# BT_1975 – tRNA nucleotidyltransferase, Bacteroides thetaiotaomicron

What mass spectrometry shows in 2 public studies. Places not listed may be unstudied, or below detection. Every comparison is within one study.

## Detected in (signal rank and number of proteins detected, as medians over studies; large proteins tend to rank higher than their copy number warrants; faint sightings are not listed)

• cultured cells (Bacteroides thetaiotaomicron with Agathobacter rectalis): rank 1200 of 2000 (1 study)
• cultured cells: rank 1300 of 2100 (2 studies, 1200 to 1400)

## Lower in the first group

• rokA (glucokinase) deletion vs wild type, in whole cells of Bacteroides thetaiotaomicron VPI-5482: 2.2× (n=5)
• rokA deletion in ppGpp0 background vs ppGpp0 alone, in whole cells of Bacteroides thetaiotaomicron VPI-5482: 1.9× (n=6)